== DCC (Netrin receptor DCC), Homo sapiens [P43146] ==

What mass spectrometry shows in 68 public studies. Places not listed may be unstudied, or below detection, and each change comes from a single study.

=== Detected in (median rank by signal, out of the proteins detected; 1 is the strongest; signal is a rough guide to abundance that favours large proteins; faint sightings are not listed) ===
* pluripotent stem cell-derived neurons — #380 of 4100 (1 study)
* iPSC-derived neural cells — #920 of 8300 (1 study)
* iPSC-derived cortical neurons — #780 of 5500 (2 studies, 640 to 910)
* brain organoids (Homo sapiens with Oropouche virus) — #790 of 5200 (1 study)
* cerebrospinal fluid — #440 of 1000 (15 studies, middle half 390 to 520)
* hCMEC/D3 cells — #890 of 3200 (1 study)
* medulloblastoma tumor — #1400 of 8300 (1 study)
* subplate — #460 of 830 (1 study)
* cerebellar white matter — #510 of 890 (1 study)
* A673 cells — #1400 of 6300 (1 study)
* cerebellar cortex — #490 of 790 (1 study)
* dorsal subventricular zone — #500 of 770 (1 study)
* midbrain organoids — #980 of 2500 (1 study)
* medulloblastoma — #1800 of 7700 (2 studies, 1400 to 2200)
* perirhinal cortex — #1600 of 4900 (1 study)
* cortical plate — #1200 of 2600 (1 study)
* cerebral organoids — #2200 of 6500 (6 studies, 1600 to 3600)
* prefrontal cortex — #2700 of 8500 (1 study)
* iPSC-derived dopaminergic neurons — #2700 of 8800 (1 study)
* frontal lobe — #1700 of 3000 (1 study)
* hippocampal graft (Homo sapiens with Mus musculus) — #2700 of 7600 (1 study)
* cortical organoids — #2300 of 4900 (3 studies, 1900 to 2900)
* Ewing sarcoma cells — #2900 of 7300 (1 study)
* CA1 region of hippocampus — #2700 of 5300 (1 study)
* iPSC-derived neurons — #3100 of 6900 (3 studies, 2000 to 3500)
* iPSC-derived neuronal cells — #3300 of 7600 (1 study)
* substantia nigra — #2700 of 5000 (2 studies, 2500 to 2900)
* telencephalic organoids — #3000 of 5900 (1 study)
* temporal cortex — #3000 of 5300 (1 study)
* Ewing sarcoma xenograft tumors (Homo sapiens with Mus musculus) — #3100 of 5600 (1 study)
* induced pluripotent stem cells — #3800 of 8000 (4 studies, 1300 to 5300)
* hippocampus — #3100 of 5300 (1 study)
* induced neurons — #3700 of 7000 (4 studies, 2000 to 4400)
* white matter — #4400 of 6900 (1 study)
* brain — #4300 of 6300 (1 study)

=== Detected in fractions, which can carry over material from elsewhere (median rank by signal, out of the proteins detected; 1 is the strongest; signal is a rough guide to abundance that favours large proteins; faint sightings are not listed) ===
* cerebral organoids, extracellular vesicles — #100 of 1300 (1 study)
* MCF-12F cells, mitochondria — #390 of 2100 (1 study)
* L363 cells, cell surface — #490 of 3000 (1 study)
* cerebrospinal fluid, bead-enriched fraction — #360 of 1500 (1 study)
* HBEC34-KT cells, culture medium — #1300 of 5000 (1 study)

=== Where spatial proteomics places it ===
* plasma membrane — iNeurons

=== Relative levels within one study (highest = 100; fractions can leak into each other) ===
* cerebellar white matter 100, dorsal subventricular zone 74, subplate 59, cerebellar cortex 54

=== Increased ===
* day 25 vs day 0 of differentiation [human cerebral organoids derived from stem cells]: 1.4-fold (n=4)
* day 43 vs day 0 of differentiation [human cerebral organoids derived from stem cells]: 2.2-fold (n=4)
* day 70 vs day 0 of differentiation [human cerebral organoids derived from stem cells]: 2.3-fold (n=4)
* day 120 vs day 0 of differentiation [human cerebral organoids derived from stem cells]: 1.8-fold (n=4)
* cortical organoids (IDMA medium) vs undifferentiated iPSCs [10-week cortical organoids differentiated from human induced pluripotent stem cells vs human induced pluripotent stem cells (UCLiOO017-A-1 line)]: quantified only in IDMA organoid (n=3)
* cortical organoids (BrainPhys medium) vs undifferentiated iPSCs [10-week cortical organoids differentiated from human induced pluripotent stem cells vs human induced pluripotent stem cells (UCLiOO017-A-1 line)]: quantified only in BrainPhys organoid (n=3)
* 14 days of differentiation (PBS) vs undifferentiated [human neural stem cells differentiated in culture for 14 days vs human neural stem cells in culture]: 6.2-fold (n=3)
* day 4 vs day 0 of neuronal differentiation [H9 human embryonic stem cells differentiating into induced neurons by NGN2 induction]: 2.5-fold (n=2)
* day 6 vs day 0 of neuronal differentiation [H9 human embryonic stem cells differentiating into induced neurons by NGN2 induction]: 7.1-fold (n=2)
* day 8 vs day 0 of neuronal differentiation [H9 human embryonic stem cells differentiating into induced neurons by NGN2 induction]: 7-fold (n=2)
* day 10 vs day 0 of neuronal differentiation [H9 human embryonic stem cells differentiating into induced neurons by NGN2 induction]: 9.6-fold (n=2)
* day 12 vs day 0 of neuronal differentiation [H9 human embryonic stem cells differentiating into induced neurons by NGN2 induction]: 13-fold (n=2)
* 9 days of differentiation vs undifferentiated iPSCs [human iPSC-derived NGN2-induced glial-free excitatory neurons (igNeurons) differentiated from iPSCs]: 13-fold (n=3)
* day 40 neurons vs undifferentiated iPSCs [human iPSC-derived NGN2-induced glial-free excitatory neurons (igNeurons) differentiated from iPSCs]: 6.3-fold (n=3)
* day 7 of neuronal induction vs undifferentiated iPSCs [human iPSC-derived cells carrying doxycycline-inducible NGN2, cultured feeder-free]: quantified only in Day 7 neurons (n=3)
* day 14 of neuronal induction vs undifferentiated iPSCs [human iPSC-derived cells carrying doxycycline-inducible NGN2, cultured feeder-free]: quantified only in Day 14 neurons (n=3)
* iPSC 201B7 vs parental dermal fibroblasts [human induced pluripotent stem cells 201B7 vs human dermal fibroblasts HDF1388 in culture]: quantified only in iPSC (n=3)
* day 28 of neuronal differentiation vs undifferentiated iPSCs [human KOLF2.1J iPSCs differentiated into neurons in culture]: 1.9-fold (n=5)
* day 15 of differentiation vs day 0, wild type [human LUHMES cells differentiated towards neurons in culture]: quantified only in WT day 15 (n=3)

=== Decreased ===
* serum starvation (0.01% FBS, 1 day) vs complete medium [proliferative early-passage human IMR90 lung fibroblasts]: quantified only in untreated (n=3)
* ATG12 knockout vs wild type [human H9 embryonic stem cell-derived induced neurons at day 20 of differentiation]: 1.4-fold (n=4)
* H1N1 (MOI 5, 5 days) vs mock infection [human iPSC-derived (KOLF2.1J) neurons differentiated for 21 days]: 1.8-fold (n=3)
* HSV-1 (MOI 0.1, 5 days) vs mock infection [human iPSC-derived (KOLF2.1J) neurons differentiated for 21 days]: 1.9-fold (n=3)
* HSV-1 (MOI 1, 5 days) vs mock infection [human iPSC-derived (KOLF2.1J) neurons differentiated for 21 days]: 2.1-fold (n=3)
* day 90 vs day 60 [intact dorsal forebrain-enriched telencephalic organoids grown from human H9 embryonic stem cells]: 1.3-fold (n=3)

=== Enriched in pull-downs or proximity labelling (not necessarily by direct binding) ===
* endocytosed biotinylated capture vs control capture, hypoxia [streptavidin pull-downs from patient-derived glioblastoma culture U3047MG]: 3.3-fold (n=3)

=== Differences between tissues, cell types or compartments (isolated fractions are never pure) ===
* cortical plate vs ventricular zone [microdissected layers of human developing neocortex]: 14-fold higher (n=4, technical repeats)